Ubiquitin-conjugating enzyme E2-18 kDa (ubc7) in Schizosaccharomyces pombe

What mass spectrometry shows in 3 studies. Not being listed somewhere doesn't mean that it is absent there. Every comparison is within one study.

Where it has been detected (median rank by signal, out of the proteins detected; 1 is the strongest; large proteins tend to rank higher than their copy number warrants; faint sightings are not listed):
  cultured cells — rank 1200 of 3000 (2 studies, 970 to 1400)

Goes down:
  phosphate-free medium for 8 h vs before starvation [Schizosaccharomyces pombe whole-cell lysates]: 1.5×
  phosphate-free medium for 12 h vs before starvation [Schizosaccharomyces pombe whole-cell lysates]: 1.8×
  phosphate-free medium for 24 h vs before starvation [Schizosaccharomyces pombe whole-cell lysates]: 2.6×